Title: SLD3 DNA replication regulator SLD3 in Saccharomyces cerevisiae

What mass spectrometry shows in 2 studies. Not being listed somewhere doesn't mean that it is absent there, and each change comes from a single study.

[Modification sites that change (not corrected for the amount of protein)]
S467 phosphorylation (P53135): nitrogen starvation vs exponential growth, wild type [Saccharomyces cerevisiae wild-type cells grown in synthetic dextrose complete medium]: 1.6-fold lower (n=6)
S514 phosphorylation (P53135): nitrogen starvation vs exponential growth, wild type [Saccharomyces cerevisiae wild-type cells grown in synthetic dextrose complete medium]: 3.7-fold lower (n=6)
S622 phosphorylation (P53135): rapamycin for 1 h vs untreated, in npr1 deletion cells [Saccharomyces cerevisiae cells grown in synthetic dextrose complete medium]: 1.5-fold lower (n=3)
S643 phosphorylation (P53135): rapamycin for 1 h vs untreated, in npr1 deletion cells [Saccharomyces cerevisiae cells grown in synthetic dextrose complete medium]: 1.6-fold lower (n=3)
S643 phosphorylation (P53135): nitrogen starvation vs exponential growth, wild type [Saccharomyces cerevisiae wild-type cells grown in synthetic dextrose complete medium]: 1.9-fold lower (n=6)
T600 phosphorylation (P53135): nitrogen starvation vs exponential growth, wild type [Saccharomyces cerevisiae wild-type cells grown in synthetic dextrose complete medium]: 1.9-fold lower (n=6)
T644 phosphorylation (P53135): rapamycin for 1 h vs untreated, in npr1 deletion cells [Saccharomyces cerevisiae cells grown in synthetic dextrose complete medium]: 1.6-fold lower (n=3)
T644 phosphorylation (P53135): nitrogen starvation vs exponential growth, wild type [Saccharomyces cerevisiae wild-type cells grown in synthetic dextrose complete medium]: 1.7-fold lower (n=6)